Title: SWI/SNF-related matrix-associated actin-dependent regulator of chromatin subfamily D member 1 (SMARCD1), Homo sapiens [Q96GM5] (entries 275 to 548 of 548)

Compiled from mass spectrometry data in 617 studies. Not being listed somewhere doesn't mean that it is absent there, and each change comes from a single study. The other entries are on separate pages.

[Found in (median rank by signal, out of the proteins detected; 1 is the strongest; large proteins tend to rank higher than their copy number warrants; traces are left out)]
SK-BR-3 cells | #3100 of 5600 (1 study)
CD4+ CAR-T cells | #3000 of 5100 (1 study)
BJ-5ta cells | #3400 of 6400 (1 study)
memory T cells | #3100 of 5500 (1 study)
CD8+ CAR-T cells | #3400 of 6400 (1 study)
NIH:OVCAR-3 cells | #3000 of 4900 (1 study)
mature monocyte-derived dendritic cells | #2600 of 3800 (1 study)
MIA PaCa-2 cells | #3600 of 7000 (3 studies, 3400 to 3700)
HT-29 cells | #3900 of 8300 (4 studies, 1300 to 4700)
HCCLM3 cells | #3300 of 5800 (1 study)
brain | #3100 of 5100 (1 study)
kidney tubular epithelial cells | #4100 of 9200 (1 study)
iPSC-derived astrocytes (Homo sapiens with JC polyomavirus) | #3700 of 7600 (1 study)
RPTEC/TERT1 cells | #2700 of 4000 (1 study)
KG-1 cells | #3400 of 6000 (1 study)
BLM cells | #3800 of 7700 (1 study)
Hs 578T cells | #3300 of 5600 (2 studies, 3100 to 3500)
astrocytes (Homo sapiens with Severe acute respiratory syndrome coronavirus 2) | #3200 of 5600 (1 study)
DKFZ-BT40 cells | #3300 of 5600 (1 study)
HL-60 cells | #3300 of 5700 (3 studies, 1400 to 3500)
naive T cells | #3200 of 5400 (1 study)
retinal pigment epithelium | #3700 of 7100 (1 study)
HFFF2 cells | #3600 of 6700 (1 study)
IMR-90 cells | #3800 of 7500 (1 study)
A549 cells (Homo sapiens with Simian adenovirus Y25 with Severe acute respiratory syndrome coronavirus 2) | #3500 of 6400 (1 study)
HBEC3-KT cells | #3000 of 4600 (1 study)
U1 cells (Homo sapiens with Human immunodeficiency virus 1) | #3600 of 6400 (1 study)
LPS141 cells | #3600 of 6600 (1 study)
A549 cells (Homo sapiens with Severe acute respiratory syndrome coronavirus 2) | #3300 of 5500 (2 studies, 1800 to 4800)
ARPE-19 cells | #4000 of 8300 (1 study)
HFFF-TERT fibroblasts (Homo sapiens with human cytomegalovirus) | #3400 of 5800 (1 study)
leukemic stem/progenitor cells | #3900 of 7800 (1 study)
astrocytes | #3300 of 5600 (1 study)
LM3 cells | #3300 of 5300 (1 study)
tumor pericytes | #3400 of 5600 (1 study)
skin tumor | #3600 of 6500 (1 study)
SET-2 cells | #3500 of 5900 (1 study)
bladder cancer cell lines | #3200 of 4900 (1 study)
EOL-1 cells | #3500 of 5900 (1 study)
PLB-985 cells | #3500 of 5900 (1 study)
MCF-7 cells | #3800 of 7000 (14 studies, middle half 3400 to 4100)
white matter | #3800 of 6900 (1 study)
MDA-MB-231 cells | #4000 of 7700 (7 studies, 840 to 5800)
Mono-Mac-6 cells | #3500 of 6000 (1 study)
AC16 cells | #3700 of 6500 (2 studies, 3600 to 3700)
2-cell embryo | #3600 of 6100 (1 study)
gastric cancer cell lines | #4000 of 7500 (1 study)
HaCaT cells | #4200 of 8400 (3 studies, 2500 to 5500)
LM2 cells | #4000 of 7400 (1 study)
BT-474 cells | #3600 of 6100 (3 studies, 2600 to 5000)
Kasumi-1 cells | #3300 of 5000 (2 studies, 2600 to 4000)
peripheral blood mononuclear cells | #3600 of 5900 (3 studies, 2200 to 4100)
RKO cells | #4000 of 7100 (4 studies, 2000 to 4700)
cultured breast cell line | #3900 of 6900 (1 study)
MDA-MB-468 cells | #3800 of 6700 (3 studies, 3300 to 4000)
U-87 MG cells | #4200 of 7900 (2 studies, 3600 to 4700)
breast tumor | #3900 of 6700 (1 study)
HCT116 cells | #3900 of 7000 (12 studies, middle half 3500 to 4200)
ME-1 cells | #3600 of 5800 (1 study)
CD4+CCR6+ T cells | #3400 of 5000 (1 study)
blastocyst | #3600 of 5800 (1 study)
VL-17A cells | #3700 of 6100 (1 study)
peripheral blood AML blasts | #3600 of 5500 (1 study)
SNU-423 cells | #3900 of 6600 (1 study)
MEG-01 cells | #4100 of 7400 (1 study)
LX-2 cells | #4100 of 7300 (2 studies, 3600 to 4700)
HFF-1 cells | #3600 of 5400 (3 studies, 1600 to 5900)
cancer-associated fibroblasts | #3900 of 6400 (1 study)
T47D cells | #3800 of 6200 (2 studies, 3100 to 4600)
cancer cell lines | #4100 of 6900 (2 studies, 3700 to 4400)
QBI-293 cells | #4100 of 7000 (1 study)
peripheral blood leukemia cells | #3700 of 5600 (3 studies, 3100 to 3700)
osteosarcoma cells | #4200 of 7100 (1 study)
MCF7 and T47D cells | #4300 of 7400 (1 study)
HFFF-TERT fibroblasts (Homo sapiens with Human betaherpesvirus 5) | #4200 of 7000 (2 studies, 4100 to 4200)
PNT1A cells | #3600 of 5300 (1 study)
HFF-1 cells (Homo sapiens with Human betaherpesvirus 5) | #3500 of 5100 (1 study)
HPAC cells | #3900 of 6100 (1 study)
BT-20 cells | #4500 of 8100 (1 study)
OECM-1 cells | #4100 of 6700 (1 study)
SW1990 cells | #4200 of 7000 (1 study)
DKFZ-BT66 cells | #3800 of 5700 (1 study)
HCT-15 cells | #3700 of 5400 (1 study)
fibroblasts (Homo sapiens with Murine respirovirus) | #4300 of 7300 (1 study)
kidney | #4000 of 6400 (1 study)
giant cell tumor of bone cells | #4300 of 7000 (1 study)
cardiac organoids | #4200 of 6600 (1 study)
placenta barrier model | #4400 of 7200 (1 study)
OCI-AML3 cells | #4000 of 6000 (1 study)
GSC456 glioblastoma stem cells | #4300 of 7000 (1 study)
THP-1 macrophages | #3900 of 5600 (1 study)
pancreatic tumor | #4700 of 8200 (2 studies, 3600 to 5800)
OCI-AML2 cells | #4100 of 6100 (1 study)
mesenchymal stem cells | #4400 of 7200 (2 studies, 4100 to 4800)
monocyte-derived macrophages | #4000 of 5700 (1 study)
NCI-H2030 cells | #4700 of 7900 (1 study)
granulosa cells | #4000 of 5700 (1 study)
HUVEC | #4900 of 8500 (3 studies, 3700 to 5000)
brain endothelial cells | #4900 of 8500 (1 study)
NCI-H1975 cells | #4800 of 7900 (1 study)
EBC-1 cells | #4500 of 7100 (1 study)
MV4-11 cells | #4500 of 7000 (4 studies, 3900 to 5100)
iPSC-derived astrocytes | #4200 of 6000 (2 studies, 3600 to 4700)
lung | #5400 of 9800 (2 studies, 5300 to 5400)
aortic endothelial cells | #5100 of 8600 (1 study)
colon cancer cells | #4300 of 6100 (1 study)
mesangial cells | #4500 of 6800 (1 study)
A-498 cells | #4700 of 7400 (1 study)
PSN1 cells | #5200 of 8900 (1 study)
colon organoids | #4800 of 7500 (1 study)
glioblastoma cells | #4800 of 7200 (1 study)
kidney endothelial cells | #5200 of 8500 (1 study)
prostate cancer organoids | #4800 of 7100 (1 study)
cholangiocytes | #4900 of 7500 (1 study)
pancreatic islets | #4800 of 6900 (1 study)
microglia | #4900 of 7200 (1 study)
liver sinusoidal endothelial cells | #4800 of 6800 (1 study)
endothelial colony forming cells | #5300 of 8300 (1 study)
lung endothelial cells | #5400 of 8500 (1 study)
liver endothelial cells | #5400 of 8400 (1 study)
H441 cells | #5300 of 7700 (2 studies, 5100 to 5400)
iPSC-derived macrophages | #5900 of 9100 (1 study)
colorectal tumor | #6200 of 10000 (1 study)
cardiac endothelial cells | #5900 of 8400 (1 study)
SNU-C5 cells (Homo sapiens with Escherichia coli) | #6200 of 9100 (1 study)

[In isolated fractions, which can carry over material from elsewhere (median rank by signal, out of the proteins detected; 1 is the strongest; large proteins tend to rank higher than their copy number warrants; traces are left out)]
REH cells, nucleus | #280 of 1400 (1 study)
HEK293 cells, nucleoplasm | #490 of 4000 (1 study)
HD-MB03 cells, nucleus | #380 of 2200 (1 study)
HEK293 cells, chromatin | #790 of 4500 (1 study)
naive pluripotent stem cells, chromatin | #920 of 5600 (1 study)
Huh7 cells, nucleus | #860 of 4200 (1 study)
RPE1 cells, chromatin | #900 of 4600 (1 study)
HEK293F cells, nucleus | #990 of 5100 (1 study)
kidney organoids, cellular fraction | #990 of 4100 (1 study)
HEK293 cells, Sarkosyl-soluble fraction | #920 of 3300 (1 study)
KBM-7 cells, chromatin | #950 of 3200 (1 study)
BEAS-2B cells, nucleus | #1000 of 3600 (1 study)

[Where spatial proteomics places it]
nucleus | NCI-H1975 cells, NCI-H2009 cells, NCI-H727 cells, HEK293 cells, iNeurons
nucleus, including speckles | HCC827 cells, NCI-H322 cells

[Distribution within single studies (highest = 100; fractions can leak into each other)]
bone cancer cell lines 100, autonomic ganglia cancer cell lines 66, soft tissue cancer cell lines 57, upper aerodigestive tract cancer cell lines 53, down to breast cancer cell lines 34
BT-549 cells 100, HCC1187 cells 70, HCC1569 cells 69, LCC2 cells 66, down to HCC1937 cells 50
BT-549 cells 100, SUM185PE cells 77, MDA-MB-453 cells 71, HCC1937 cells 63, down to MDA-MB-231 cells 54
embryoid bodies 100, induced pluripotent stem cells 68, foreskin fibroblasts 26
induced pluripotent stem cells 100, RKO cells 72, HT-29 cells 42
embryoid bodies 100, embryonic stem cells 92, foreskin fibroblasts 49
embryonic stem cells 100, embryoid bodies 93, foreskin fibroblasts 49
UT-7 cells 100, HEL92.1.7 cells 84, RS4;11 cells 75, MM6 cells 70, down to SKM-1 cells 14
A375 cells 100, RPMI-7951 cells 80, G-361 cells 52, SH-4 cells 39, down to SK-MEL-1 cells 37
induced pluripotent stem cells 100, iPSC-derived endothelial cells 9, HUVEC 4
Jurkat cells 100, SK-N-AS cells 62, HEK293T cells 53, CAL-33 cells 47
HEK293T cells 100, U2OS cells 72, RPE1 cells 65, HCT116 cells 51
HLF cells 100, HuH-6 cells 99, HLE cells 75, PLC/PRF/5 cells 75, down to SNU-387 cells 40
SK-MEL-2 cells 100, Jurkat cells 100, SK-MEL-147 cells 90, LPS141 cells 66, down to A431 cells 18
PANC-1 cells 100, HPAC cells 45, SW1990 cells 38, MIA PaCa-2 cells 30, down to Panc 10.05 cells 25
Jurkat cells 100, A549 cells 76, U2OS cells 43, GAMG cells 43, down to LNCaP cells 8
Huh-6 cells 100, HLF cells 100, HLE cells 75, PLC/PRF/5 cells 75, down to PH5CH-LTm cells 38
ES-2 cells 100, OVSAHO cells 89, KURAMOCHI cells 81, SK-OV-3 cells 78, down to JHOC-5 cells 49
fractions of neural stem cells: nucleus 100, whole 18, cytosol 4
fractions of HEK293T cells: microsomes 100, whole 93, SEC61b-positive ER membrane vesicles 41

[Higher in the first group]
BT-549 triple-negative breast cancer cells vs non-tumorigenic MCF-10A cells — human BT-549 breast cancer cells vs human MCF-10A breast epithelial cells — 11-fold (n=9)
embryoid bodies vs iPSCs — embryoid bodies differentiated from human hi12 iPSCs vs human hi12 induced pluripotent stem cells — 1.4-fold (n=3)
MLN4924 (2 µM, 24 h) vs DMSO — human HEK293T cells — 1.7-fold (n=3)
chronic heat stress 39 °C for 4 days vs 37 °C, Hsp90α knockout — human HEK293T cells — 1.6-fold (n=3)
MG132 vs DMSO in complete medium — human HEK293T cells — 1.7-fold (n=4)
MLN4924 vs DMSO in complete medium — human HEK293T cells — 2.2-fold (n=4)
MG132 vs DMSO in cysteine-free medium — human HEK293T cells — 2-fold (n=4)
MLN4924 vs DMSO in cysteine-free medium — human HEK293T cells — 2.5-fold (n=4)
iPSC 201B7 vs parental dermal fibroblasts — human induced pluripotent stem cells 201B7 vs human dermal fibroblasts HDF1388 in culture — 12-fold (n=3)
day 3 of neuronal differentiation vs undifferentiated iPSCs — human KOLF2.1J iPSCs differentiated into neurons in culture — 1.8-fold (n=5)
day 5 vs day 0 of doxycycline-induced NGN3 differentiation — human NGN3-inducible iPSC-derived neurons (NGN3m line) differentiated in culture — 2.1-fold (n=3)
chronic BRAF-inhibitor resistant vs parental, both DMSO-treated — human K029A melanoma cells — 2-fold (n=3)
squamous cell carcinoma vs adenocarcinoma — early-stage non-small cell lung cancer tumours — 1.4-fold (n=32)
large cell neuroendocrine carcinoma vs adenocarcinoma — early-stage non-small cell lung cancer tumours — 2.2-fold (n=10)
FGF4 (24 h) vs control — human MCF-7 breast cancer cells — quantified only in FGF4 24 h (n=3)
FB23-2 (8 µM, 24 h) vs DMSO — patient-derived SU-DIPGXIII diffuse midline glioma cells — 1.7-fold (n=3)

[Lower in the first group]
PR8 virus with NS1 F103/M106 infection vs mock — human A549 cells — 1.5-fold (n=6)
bleomycin (60 ug/mL, 72 h) vs DMSO control — human A549 lung adenocarcinoma cells — 1.6-fold (n=5)
EBV infection (7 days) vs uninfected — primary B cells isolated from human peripheral blood and cultured — 1.4-fold (n=3)
EBV infection (14 days) vs uninfected — primary B cells isolated from human peripheral blood and cultured — 1.4-fold (n=3)
24 h after induction vs uninduced, both DMSO vehicle — chromatin fraction of human BLaER1 cells — 1.7-fold (n=3)
20 µM E2 vs untreated — human BT474 breast cancer cells — 1.6-fold (n=4)
day 120 vs day 0 of differentiation — human cerebral organoids derived from stem cells — 1.3-fold (n=4)
differentiated cells vs stem cells — differentiated epithelial cells of human colon organoids grown in vitro vs stem cells of human colon organoids grown in vitro — 1.6-fold (n=3)
cortical organoids (IDMA medium) vs undifferentiated iPSCs — 10-week cortical organoids differentiated from human induced pluripotent stem cells vs human induced pluripotent stem cells (UCLiOO017-A-1 line) — 1.9-fold (n=3)
cortical organoids (BrainPhys medium) vs undifferentiated iPSCs — 10-week cortical organoids differentiated from human induced pluripotent stem cells vs human induced pluripotent stem cells (UCLiOO017-A-1 line) — 3-fold (n=3)
90 days of differentiation vs undifferentiated stem cells — human neocortex-derived neuroepithelial stem cell cultures — 2.1-fold (n=3)
120 days of differentiation vs undifferentiated stem cells — human neocortex-derived neuroepithelial stem cell cultures — 2.2-fold (n=2)
5 µM FRB44 vs untreated — patient-derived GNS166 glioma stem cells cultured as adherent neural stem cell cultures — 2-fold (n=4)
5 µM FRB56 vs untreated — patient-derived GNS166 glioma stem cells cultured as adherent neural stem cell cultures — 2-fold (n=4)
BRG1 knockout after 8 months vs early time point — human HCT116 colorectal cancer cells — 1.3-fold (n=2)
14 days on 2D polystyrene vs day 0 — CD34-positive hematopoietic stem cells from mobilized peripheral blood of healthy donors, expanded in vitro — 1.6-fold (n=4)
14 days on 3D PDMS scaffolds vs day 0 — CD34-positive hematopoietic stem cells from mobilized peripheral blood of healthy donors, expanded in vitro — 1.8-fold (n=4)
day 12 of hepatogenic differentiation vs day 0 undifferentiated — human induced pluripotent stem cells undergoing hepatogenic differentiation — 1.7-fold (n=4)
PHD2 and GSTP1 double knockout vs control — human HT29 colorectal cancer cells — 1.5-fold (n=3)
replicative senescent vs proliferative — NP-40-insoluble fraction of human IMR90 lung fibroblasts — 1.8-fold (n=4)
replicative senescent vs proliferative, both ATP-supplemented — NP-40-insoluble fraction of human IMR90 lung fibroblasts — 1.8-fold (n=4)
replicative senescent vs proliferative — NP-40-soluble fraction of human IMR90 lung fibroblasts — 1.5-fold (n=4)
replicative senescent vs proliferative, both ATP-supplemented — NP-40-soluble fraction of human IMR90 lung fibroblasts — 2-fold (n=4)
replicative senescent vs proliferative — total lysate of human IMR90 lung fibroblasts — 1.7-fold (n=4)
Inflachromene (5 days) vs untreated — proliferative early-passage human IMR90 lung fibroblasts — 1.9-fold (n=3)
serum starvation (0.01% FBS, 1 day) vs complete medium — proliferative early-passage human IMR90 lung fibroblasts — 1.8-fold (n=3)
Ngn2-induced neurons (18 days) vs hiPSCs — human hiPSC-derived Ngn2-induced neurons vs human hiPSCs — 1.7-fold (n=2)
9 days of differentiation vs undifferentiated iPSCs — human iPSC-derived NGN2-induced glial-free excitatory neurons (igNeurons) differentiated from iPSCs — 1.7-fold (n=3)
day 40 neurons vs undifferentiated iPSCs — human iPSC-derived NGN2-induced glial-free excitatory neurons (igNeurons) differentiated from iPSCs — 10-fold (n=3)
day 60 vs day 5 of maturation, wild type — human iPSC-derived cardiomyocytes — 4.2-fold (n=3)
day 60 vs day 5 of maturation, cTnC D65A mutant — human iPSC-derived cardiomyocytes — 3.8-fold (n=3)
iPSC-derived endothelial cells (day 21) vs undifferentiated iPSCs — human iPSC-derived endothelial cells vs human induced pluripotent stem cells — 11-fold (n=3)
day 17 of differentiation vs day 0 — human induced pluripotent stem cells differentiated into keratinocytes in culture — 3.4-fold (n=5)
day 10 of neuronal differentiation vs undifferentiated iPSCs — human KOLF2.1J iPSCs differentiated into neurons in culture — 1.5-fold (n=5)
day 14 of neuronal differentiation vs undifferentiated iPSCs — human KOLF2.1J iPSCs differentiated into neurons in culture — 1.9-fold (n=5)
day 21 of neuronal differentiation vs undifferentiated iPSCs — human KOLF2.1J iPSCs differentiated into neurons in culture — 2.2-fold (n=5)
day 28 of neuronal differentiation vs undifferentiated iPSCs — human KOLF2.1J iPSCs differentiated into neurons in culture — 2.5-fold (n=5)
day 13 of differentiation vs day 0 iPSCs — human Ff-I01 iPSCs differentiated into hepatocyte-like cells in 2D culture — 1.5-fold (n=3)
day 17 of differentiation vs day 0 iPSCs — human Ff-I01 iPSCs differentiated into hepatocyte-like cells in 2D culture — 2.3-fold (n=2)
day 21 of differentiation vs day 0 iPSCs — human Ff-I01 iPSCs differentiated into hepatocyte-like cells in 2D culture — 3.3-fold (n=3)
heat shock (0 h recovery) vs mock shock — NP-40-soluble proteins of human K562 cells — 1.6-fold (n=3)
heat shock (1 h recovery) vs mock shock — NP-40-soluble proteins of human K562 cells — 1.4-fold (n=3)
hepatocellular carcinoma tumor vs adjacent non-tumor tissue — liver tissue from patients with hepatocellular carcinoma — 4.3-fold (n=124)
STARD7 shRNA knockdown vs control shRNA — human MCF7 breast cancer cells — 2.2-fold (n=3)
palbociclib (7 days) vs DMSO, in serum-containing medium — human MDA-MB-231 breast cancer cells — 1.7-fold (n=2)
palbociclib (7 days) vs DMSO, serum-free medium for the last 24 h — human MDA-MB-231 breast cancer cells — 1.6-fold (n=3)
day 120 vs day 40 in hSYN1::dTomato+ neurons — hSYN1::dTomato-positive cells FACS-sorted from telencephalic organoids grown from human H9 dual reporter stem cells — 1.4-fold (n=3)
day 59 duct-like organoids vs day 13 pancreatic progenitors — pancreatic cells differentiated in vitro from human embryonic stem cell line HUES8 — 1.7-fold (n=3)
500 nM brequinar (7 days) vs DMSO — human PaTu-8902 pancreatic cancer cells — 1.5-fold (n=3)
5 uM brequinar (7 days) vs DMSO — human PaTu-8902 pancreatic cancer cells — 1.7-fold (n=3)
day 8 vs day 0 of neuronal induction, 2D culture — human ReNcell neural stem cells differentiated into neurons — 1.6-fold (n=2)
day 18 vs day 0 of neuronal induction, 2D culture — human ReNcell neural stem cells differentiated into neurons — 1.8-fold (n=2)
retinoic acid then retinoic acid plus TPA in 3% FBS for 6 days vs undifferentiated — human SH-SY5Y neuroblastoma cells — 1.5-fold (n=3)
differentiation for 10 days vs undifferentiated, wild type — human SH-SY5Y neuroblastoma cells — 1.9-fold (n=3)
aging vs control — human WI-38 fibroblast cells — 2.8-fold

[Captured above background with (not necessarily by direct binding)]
BRD9-TurboID vs mCherry-TurboID control — streptavidin pull-downs of biotinylated proteins from human A549 cells expressing BRD9-TurboID vs streptavidin pull-downs of biotinylated proteins from human A549 cells expressing mCherry-TurboID — quantified only in BRD9 untreated (n=3)
BirA*-ARGLU1 pull-down vs BirA* alone, both vehicle-treated — BioID streptavidin pull-downs of BirA*-ARGLU1 from human Flp-In T-REx 293 cells vs streptavidin pull-downs of BirA* control from human Flp-In T-REx 293 cells — quantified only in ARGLU1 vehicle (n=2)
BirA*-GR pull-down vs BirA* alone, both with dexamethasone — BioID streptavidin pull-downs of BirA*-GR from human Flp-In T-REx 293 cells vs streptavidin pull-downs of BirA* control from human Flp-In T-REx 293 cells — 100-fold (n=2)
ARID1A antibody pull-down vs IgG control — anti-ARID1A co-immunoprecipitations from human HBLAK urothelial cells — 140-fold (n=3)
EYA4-APEX vs cytosolic APEX — APEX proximity-labelling streptavidin pull-downs from human HEK293 cells expressing mu-opioid receptor — 8.1-fold (n=3)
anti-CCT3 IP vs mock IgG IP, nuclear fraction — pull-downs from the nuclear fraction of DSP-crosslinked human HEK293-F cells — quantified only in nucleus CCT3 (n=4)
FLAG-Nup50 (aa 1-120) pull-down vs empty vector — anti-FLAG pull-downs from human HEK293T cells — quantified only in FLAG-Nup50 1-120 (n=3)
anti-GFP vs anti-IgG pull-down, cells expressing mRFP-Q74 and GFP-SPP — immunoprecipitates from human HEK293T cells — 2.7-fold (n=3)
G4PID pull-down vs miniTurbo alone — streptavidin pull-downs from human HEK293T cells expressing miniTurbo — 4.1-fold (n=3)
APEX2-lamin A fusion vs free APEX2 — streptavidin pull-downs of biotinylated proteins from live human HEK293T cells expressing APEX2 constructs — 2.1-fold (n=4)
BBS6-GFP pull-down vs GFP alone — anti-GFP pull-downs from human HEK293T cells transfected with GFP constructs — 2.1-fold (n=4)
BRG1 immunoprecipitation vs IgG control — nuclear extracts of human embryonic stem cell-derived retinal pigmented epithelium (hES-RPE) cells — quantified only in BRG1 IP (n=3)
MYB ChIP vs IgG ChIP, both DMSO-treated — ChIP pull-downs of crosslinked chromatin from human Jurkat cells — 3.6-fold (n=4)
MYB ChIP vs IgG ChIP, both dTAG-treated — ChIP pull-downs of crosslinked chromatin from human Jurkat cells — 2.8-fold (n=4)
anti-BAF155 pull-down vs rabbit IgG control — co-immunoprecipitations from nuclear fractions of human LNCaP-AR cells — quantified only in BAF155 LNCaP-AR (n=2)
CXXC1 pull-down vs IgG control — anti-IgG, anti-CXXC1 and anti-SETD1 immunoprecipitations from human multiple myeloma cells — 3.9-fold (n=4)
C/EBPα p42-BirA vs BirA alone — neutravidin pull-downs of biotinylated proteins from human NB4 cells expressing BirA ligase — 3.1-fold (n=8)
C/EBPα p30-BirA vs BirA alone — neutravidin pull-downs of biotinylated proteins from human NB4 cells expressing BirA ligase — 2.5-fold (n=4)
anti-BAF155 pull-down vs rabbit IgG control — co-immunoprecipitations from nuclear fractions of human NCI-H660 cells — quantified only in BAF155 H660 (n=3)
anti-V5 pull-down of BRG1-V5 vs control IgG pull-down — immunoprecipitates from human SW-13 cells with doxycycline-induced V5-tagged BRG1 — quantified only in BRG1 V5 (n=3)
ARID1A antibody pull-down vs IgG control — anti-ARID1A co-immunoprecipitations from human UROtsa urothelial cells — 3600-fold (n=3)
SUMO2/3 pull-down vs IgG control pull-down, vehicle-treated — RIME chromatin pull-downs from human VCaP cells — quantified only in SUMO DMSO vehicle (n=3)
AR pull-down vs normal rabbit serum control pull-down, both with DHT for 2 h — RIME chromatin pull-downs from human VCaP cells — quantified only in AR DMSO DHT (n=3)

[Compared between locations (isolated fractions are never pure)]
blood outgrowth endothelial cells vs umbilical vein endothelial cells, both untreated — Homo sapiens — 1.8-fold lower (n=3)
nucleus vs cytosol, resting cells — Homo sapiens CD4+ T cells — 3.7-fold higher (n=3)
nucleus vs cytoplasm in mock-infected cells — Homo sapiens cultured cells — 24-fold higher (n=4)
embryonic stem cells vs foreskin fibroblasts — Homo sapiens — quantified only in hESCs (n=3)
fibroblasts vs iPSCs — Homo sapiens — 2.6-fold lower (n=3)
foreskin fibroblasts vs H9 embryonic stem cells — Homo sapiens — 1.8-fold lower (n=3)
foreskin fibroblasts vs HS980 embryonic stem cells — Homo sapiens — 2-fold lower (n=3)
nuclear vs cytoplasmic fraction, mock-infected — Homo sapiens foreskin fibroblasts — quantified only in Nucleus mock (n=3)
nuclear fraction vs cytoplasmic fraction — Homo sapiens HEK293F cells — 14-fold higher (n=4)
HT-29 cells vs iPSCs — Homo sapiens — 2.4-fold lower (n=3)
HUVECs vs iPSCs — Homo sapiens — 19-fold lower (n=3)
hiPS cells vs HEK293 cells, both carrying inducible KRAB-dCas9 — Homo sapiens — 1.8-fold higher (n=3)
neurites vs somata, wild-type ZNF804A — Homo sapiens iPSC-derived cortical neurons — 2.1-fold lower (n=5)
CD44-negative GLAST-negative oligodendrocyte-like cells vs CD44-positive GLAST-positive astrocyte-like cells — sorted cells of the IDH1-mutant astrocytoma-derived line LGG275 after growth factor withdrawal — 1.9-fold higher (n=3)
nucleus vs whole cell input — human neural stem cells — 5.5-fold higher (n=4)
nucleus vs cytosol — human neural stem cells — 23-fold higher (n=4)
hSYN1::dTomato+ neurons vs SOX2::EGFP+ progenitors at day 120 — Homo sapiens — 1.3-fold lower (n=3)
RKO cells vs iPSCs — Homo sapiens — 1.4-fold lower (n=3)

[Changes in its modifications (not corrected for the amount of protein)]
K223 acetylation (Q96GM5): MS-275 (3 µM, 6 h) vs untreated — human HAP1 cells — 1.4-fold higher (n=3)
K223 acetylation (Q96GM5): HDAC3 knockout with catalytically inactive HDAC3 vs wild type — human HAP1 cells — 1.6-fold higher (n=3)
K228 acetylation (Q96GM5): HDAC3 knockout with catalytically inactive HDAC3 vs wild type — human HAP1 cells — 1.8-fold higher (n=3)